# tRNA modification GTPase MnmE (mnmE) in Staphylococcus aureus

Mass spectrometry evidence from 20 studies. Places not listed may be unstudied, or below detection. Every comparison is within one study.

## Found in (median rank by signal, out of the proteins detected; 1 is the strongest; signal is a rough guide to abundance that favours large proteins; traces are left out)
• cultured cells  #580 of 1400 (19 studies, middle half 420 to 750)

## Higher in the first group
• growth on bovine serum vs growth on BHI, in Staphylococcus aureus JE2 (MRSA) cultures grown on agar: 2x (n=5)
• growth in milk vs growth on BHI, in Staphylococcus aureus JE2 (MRSA) cultures grown on agar: 1.8x (n=5)

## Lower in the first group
• cefazolin (16 µg/mL) vs untreated, in Staphylococcus aureus USA300 JE2 cultures in BHI broth: 4.6x (n=3)